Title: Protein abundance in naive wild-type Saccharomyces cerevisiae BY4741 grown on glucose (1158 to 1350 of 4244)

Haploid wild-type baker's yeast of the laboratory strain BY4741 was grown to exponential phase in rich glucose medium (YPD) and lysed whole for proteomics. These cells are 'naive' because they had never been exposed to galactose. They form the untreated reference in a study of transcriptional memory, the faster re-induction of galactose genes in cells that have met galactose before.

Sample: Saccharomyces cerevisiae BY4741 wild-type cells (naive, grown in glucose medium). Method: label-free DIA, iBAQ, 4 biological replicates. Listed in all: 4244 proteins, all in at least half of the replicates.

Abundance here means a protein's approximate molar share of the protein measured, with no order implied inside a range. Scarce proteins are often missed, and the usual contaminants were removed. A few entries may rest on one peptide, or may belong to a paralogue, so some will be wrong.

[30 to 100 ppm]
• Acireductone dioxygenase (ADI1) [Q03677]
• ADP-ribosylation factor GTPase-activating protein effector protein 2 (AGE2) [P40529]
• Protein AIM2 (AIM2) [P39721]
• Altered inheritance of mitochondria protein 6 (AIM6) [Q07716]
• Protein AIM7 (AIM7) [Q12156]
• Alpha-1,2-mannosyltransferase ALG9 (ALG9) [P53868]
• Alanine aminotransferase, mitochondrial (ALT1) [P52893]
• AMP deaminase (AMD1) [P15274]
• Apurinic-apyrimidinic endonuclease 1 (APN1) [P22936]
• Argininosuccinate synthase (ARG1) [P22768]
• Arginine biosynthesis bifunctional protein ArgJ, mitochondrial (ARG7) [Q04728]
• Actin-like protein ARP9 (ARP9) [Q05123]
• Histone chaperone ASF1 (ASF1) [P32447]
• Autophagy-related protein 27 (ATG27) [P46989]
• ATP synthase subunit epsilon, mitochondrial (ATP15) [P21306]
• (R,R)-butanediol dehydrogenase (BDH1) [P39714]
• Trafficking protein particle complex subunit BET3 (BET3) [P36149]
• Bud neck protein 5 (BNI5) [P53890]
• BolA-like protein 1 (BOL1) [Q3E793]
• Vacuolar-sorting protein BRO1 (BRO1) [P48582]
• U3 small nucleolar RNA-associated protein 16 (BUD21) [Q08492]
• Cell division control protein 31 (CDC31) [P06704]
• Ubiquitin-conjugating enzyme E2-34 kDa (CDC34) [P14682]
• Casein kinase II subunit beta (CKB1) [P43639]
• Protein CMS1 (CMS1) [Q07897]
• Carbamoyl phosphate synthase arginine-specific small chain (CPA1) [P07258]
• CUE domain-containing protein CUE4 (CUE4) [Q04201]
• General transcriptional corepressor CYC8 (CYC8) [P14922]
• m7GpppX diphosphatase (DCS1) [Q06151]
• ATP-dependent RNA helicase DRS1 (DRS1) [P32892]
• Dynein light chain 1, cytoplasmic (DYN2) [Q02647]
• Protein EAP1 (EAP1) [P36041]
• Heat shock protein SSC3, mitochondrial (ECM10) [P39987]
• rRNA-processing protein EFG1 (EFG1) [Q3E705]
• Protein-lysine N-methyltransferase EFM4 (EFM4) [P40516]
• Medium-chain fatty acid ethyl ester synthase/esterase 2 (EHT1) [P38295]
• Eisosome protein 1 (EIS1) [Q05050]
• Transcription elongation factor 1 (ELF1) [P36053]
• Elongator complex protein 3 (ELP3) [Q02908]
• ER membrane protein complex subunit 5 (EMC5) [P40540]
• Transmembrane 9 superfamily member 1 (EMP70) [P32802]
• Essential for maintenance of the cell wall protein 1 (EMW1) [P42842]
• Sodium/potassium exporting P-type ATPase 1 (ENA1) [P13587]
• Ribosome biogenesis protein ENP2 (ENP2) [P48234]
• Protein ERP4 (ERP4) [Q12450]
• ER-derived vesicles protein ERV29 (ERV29) [P53337]
• Protein disulfide-isomerase EUG1 (EUG1) [P32474]
• Fork head protein homolog 1 (FKH1) [P40466]
• Oxaloacetate tautomerase FMP41, mitochondrial (FMP41) [P53889]
• Family of serine hydrolases 2 (FSH2) [Q05015]
• Family of serine hydrolases 3 (FSH3) [Q99369]
• rRNA-processing protein FYV7 (FYV7) [Q12247]
• tRNA (adenine(58)-N(1))-methyltransferase catalytic subunit TRM61 (GCD14) [P46959]
• Translation initiation factor eIF2B subunit delta (GCD2) [P12754]
• Golgi to ER traffic protein 2 (GET2) [P40056]
• Prefoldin subunit 2 (GIM4) [P40005]
• mRNA export factor GLE2 (GLE2) [P40066]
• Hydroxyacylglutathione hydrolase, mitochondrial (GLO4) [Q12320]
• Glucosamine 6-phosphate N-acetyltransferase (GNA1) [P43577]
• Protein GTS1 (GTS1) [P40956]
• ATP-dependent RNA helicase HCA4 (HCA4) [P20448]
• Histone H1 (HHO1) [P53551]
• D-amino-acid N-acetyltransferase HPA3 (HPA3) [P39979]
• Serine/arginine (SR)-type shuttling mRNA binding protein HRB1 (HRB1) [P38922]
• Heat shock protein 78, mitochondrial (HSP78) [P33416]
• Low-affinity glucose transporter HXT1 (HXT1) [P32465]
• High-affinity glucose transporter HXT2 (HXT2) [P23585]
• Inosine-5'-monophosphate dehydrogenase 2 (IMD2) [P38697]
• Pre-rRNA-processing protein IPI1 (IPI1) [P38803]
• Pre-rRNA-processing protein IPI3 (IPI3) [P53877]
• Increased sodium tolerance protein 2 (IST2) [P38250]
• Kelch repeat-containing protein 3 (KEL3) [Q08979]
• Serine palmitoyltransferase 2 (LCB2) [P40970]
• U3 small nucleolar ribonucleoprotein protein LCP5 (LCP5) [P40079]
• Ceramide synthase subunit LIP1 (LIP1) [Q03579]
• Succinate--CoA ligase [ADP-forming] subunit beta, mitochondrial (LSC2) [P53312]
• LSM1-LSM7 complex subunit LSM1 (LSM1) [P47017]
• Protein LUC7 (LUC7) [Q07508]
• Ribosome biogenesis protein MAK21 (MAK21) [Q12176]
• N-alpha-acetyltransferase 30 (MAK3) [Q03503]
• Mitochondrial intermembrane space import and assembly protein 40 (MIA40) [P36046]
• Myosin light chain 2 (MLC2) [Q06580]
• Protein MLF3 (MLF3) [P32047]
• Protein MLP1 (MLP1) [Q02455]
• Mannan polymerase complexes subunit MNN9 (MNN9) [P39107]
• Protein disulfide isomerase MPD2 (MPD2) [Q99316]
• U3 small nucleolar RNA-associated protein MPP10 (MPP10) [P47083]
• Multiple RNA-binding domain-containing protein 1 (MRD1) [Q06106]
• Small ribosomal subunit protein mS43 (MRP1) [P10662]
• Putative aldehyde dehydrogenase-like protein YHR039C (MSC7) [P38694]
• ATP-dependent helicase NAM7 (NAM7) [P30771]
• Endonuclease NBR9 (NBR9) [Q08954]
• Nucleoporin NDC1 (NDC1) [P32500]
• Nucleolar complex protein 2 (NOC2) [P39744]
• General negative regulator of transcription subunit 3 (NOT3) [P06102]
• Protein NRD1 (NRD1) [P53617]
• Ribosome biogenesis protein NSA1 (NSA1) [P53136]
• Nucleoporin NUP116/NSP116 (NUP116) [Q02630]
• Oxysterol-binding protein homolog 6 (OSH6) [Q02201]
• Oxysterol-binding protein homolog 7 (OSH7) [P38755]
• Dolichyl-diphosphooligosaccharide--protein glycosyltransferase subunit 1 (OST1) [P41543]
• Dolichyl-diphosphooligosaccharide--protein glycosyltransferase subunit 3 (OST3) [P48439]
• RNA polymerase II-associated protein 1 (PAF1) [P38351]
• Presequence translocated-associated motor subunit PAM17, mitochondrial (PAM17) [P36147]
• Protein PAR32 (PAR32) [Q12515]
• Deadenylation-dependent mRNA-decapping factor PAT1 (PAT1) [P25644]
• Lon protease homolog, mitochondrial (PIM1) [P36775]
• Dolichyl-phosphate-mannose--protein mannosyltransferase 4 (PMT4) [P46971]
• Serine/threonine-protein phosphatase PP2A-2 catalytic subunit (PPH22) [P23595]
• Serine/threonine-protein phosphatase T (PPT1) [P53043]
• Importin subunit beta-3 (PSE1) [P32337]
• Protein PSP2 (PSP2) [P50109]
• Protein phosphatase 2C homolog 3 (PTC3) [P34221]
• Multisubstrate pseudouridine synthase 7 (PUS7) [Q08647]
• Pyruvate carboxylase 1 (PYC1) [P11154]
• Glutamine-dependent NAD(+) synthetase (QNS1) [P38795]
• DNA-binding protein RAP1 (RAP1) [P11938]
• Ras-like protein 1 (RAS1) [P01119]
• Rhomboid-type serine protease 2 (RBD2) [Q12270]
• Serine/threonine-protein kinase RCK2 (RCK2) [P38623]
• rRNA processing protein RCL1 (RCL1) [Q08096]
• Regulator of calcineurin 2 (RCN2) [Q12044]
• Cytoplasmic 60S subunit biogenesis factor REH1 (REH1) [Q06709]
• Partitioning protein REP2 (REP2) [P03872]
• Riboflavin synthase (RIB5) [P38145]
• [PIN+] prion protein RNQ1 (RNQ1) [P25367]
• ATP-dependent RNA helicase ROK1 (ROK1) [P45818]
• DNA-directed RNA polymerases I, II, and III subunit RPABC5 (RPB10) [P22139]
• DNA-directed RNA polymerase III subunit RPC7 (RPC31) [P17890]
• Ribosomal RNA-processing protein 1 (RRP1) [P35178]
• Ribosomal RNA-processing protein 12 (RRP12) [Q12754]
• Ribosomal RNA-processing protein 17 (RRP17) [Q04031]
• Exosome complex component RRP40 (RRP40) [Q08285]
• Exosome complex component RRP46 (RRP46) [P53256]
• Ribosomal RNA-processing protein 9 (RRP9) [Q06506]
• Ribosome assembly protein 4 (RSA4) [P25382]
• Retrograde regulation protein 2 (RTG2) [P32608]
• S-adenosylmethionine permease SAM3 (SAM3) [Q08986]
• Protein transport protein SBH2 (SBH2) [P52871]
• Transgelin (SCP1) [Q08873]
• COMPASS component SDC1 (SDC1) [Q03323]
• Protein transport protein SEC22 (SEC22) [P22214]
• Protein transport protein SEC61 (SEC61) [P32915]
• SED5-binding protein 3 (SFB3) [P38810]
• Chromatin structure-remodeling complex subunit SFH1 (SFH1) [Q06168]
• RNA-binding protein SGN1 (SGN1) [P40561]
• Serine/threonine-protein phosphatase PP1-1 (SIT4) [P20604]
• Mitogen-activated protein kinase SLT2/MPK1 (SLT2) [Q00772]
• Protein SLY1 (SLY1) [P22213]
• Kinesin-related protein SMY1 (SMY1) [P32364]
• 5'-AMP-activated protein kinase subunit gamma (SNF4) [P12904]
• Protein SOF1 (SOF1) [P33750]
• Signal recognition particle receptor subunit alpha homolog (SRP101) [P32916]
• Signal recognition particle subunit SRP72 (SRP72) [P38688]
• Protein SSD1 (SSD1) [P24276]
• Transcription initiation factor IIB (SUA7) [P29055]
• Suppressor of yeast profilin deletion (SYP1) [P25623]
• Alpha N-terminal protein methyltransferase 1 (TAE1) [P38340]
• SAGA complex/transcription factor TFIID complex subunit TAF5 (TAF5) [P38129]
• Tricalbin-2 (TCB2) [P48231]
• Protein TMA108 (TMA108) [P40462]
• Probable circularly permuted 1,3-beta-glucanase TOS1 (TOS1) [P38288]
• Protein phosphatase PP2A regulatory subunit A (TPD3) [P31383]
• Trehalose-phosphatase (TPS2) [P31688]
• Trafficking protein particle complex subunit 31 (TRS31) [Q03337]
• Ribosome biogenesis protein TSR1 (TSR1) [Q07381]
• Transposon Ty1-BL Gag polyprotein (TY1A-BL) [Q12266]
• Transposon Ty1-NL1 Gag-Pol polyprotein (TY1B-NL1) [Q12112]
• Ubiquitin fusion degradation protein 1 (UFD1) [P53044]
• U3 small nucleolar RNA-associated protein 13 (UTP13) [Q05946]
• U3 small nucleolar RNA-associated protein 14 (UTP14) [Q04500]
• U3 small nucleolar RNA-associated protein 22 (UTP22) [P53254]
• U3 small nucleolar RNA-associated protein 8 (UTP8) [P53276]
• U3 small nucleolar RNA-associated protein 9 (UTP9) [P38882]
• Vacuolar protein sorting-associated protein 21 (VPS21) [P36017]
• Vacuolar protein sorting-associated protein 74 (VPS74) [Q06385]
• Vacuolar protein sorting-associated protein VTA1 (VTA1) [Q06263]
• DNA repair protein XRS2 (XRS2) [P33301]
• UPF0642 protein YBL028C (YBL028C) [P38202]
• Probable thioesterase YBR096W (YBR096W) [P38256]
• ATP-dependent bile acid permease (YBT1) [P32386]
• Casein kinase I homolog 2 (YCK2) [P23292]
• Uncharacterized protein YCR016W (YCR016W) [P25617]
• 4-hydroxy-4-methyl-2-oxoglutarate aldolase (YER010C) [P40011]
• Putative magnesium-dependent phosphatase YER134C (YER134C) [P40081]
• Protein YGP1 (YGP1) [P38616]
• Uncharacterized oxidoreductase YIR035C (YIR035C) [P40579]
• Cell membrane protein YLR413W (YLR413W) [Q06689]
• Large ribosomal subunit protein uL4m (YML6) [P51998]
• Probable dipeptidyl peptidase 3 (YOL057W) [Q08225]
• Uncharacterized protein YOL098C (YOL098C) [Q12496]
• Phosphorelay intermediate protein YPD1 (YPD1) [Q07688]
• Uncharacterized protein YPR063C (YPR063C) [Q12160]